## Targ2 (GH17661p), Drosophila melanogaster

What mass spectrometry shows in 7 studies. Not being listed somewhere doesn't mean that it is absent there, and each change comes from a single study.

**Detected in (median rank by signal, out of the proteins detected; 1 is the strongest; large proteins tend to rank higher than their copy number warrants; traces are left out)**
head  #3000 of 5300 (3 studies, 2600 to 3200)
prepupa  #3500 of 6900 (1 study)

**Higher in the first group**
Drosophila melanogaster prepupae; Lsp2 knockdown vs control: 1.6-fold (n=6)

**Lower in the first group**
indirect flight muscles of adult Drosophila melanogaster; salm knockdown vs wild type: 2.2-fold (n=2)
whole third instar Drosophila melanogaster larvae; heterozygous tim14 mutation vs mtDNA mutator alone: 2.4-fold (n=4)

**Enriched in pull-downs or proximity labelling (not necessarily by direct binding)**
NeutrAvidin pull-downs of biotinylated proteins from fat body of Drosophila melanogaster larvae 6 h after wing imaginal disc ablation; cytosolic V5-TurboID vs lacZ without TurboID: 13-fold (n=3)
NeutrAvidin pull-downs of biotinylated proteins from fat body of Drosophila melanogaster larvae 0 h after wing imaginal disc ablation; cytosolic V5-TurboID vs lacZ without TurboID: 41-fold (n=3)

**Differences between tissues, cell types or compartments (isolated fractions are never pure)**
Drosophila melanogaster; jump muscle vs flight muscle: 1.8-fold lower (n=2)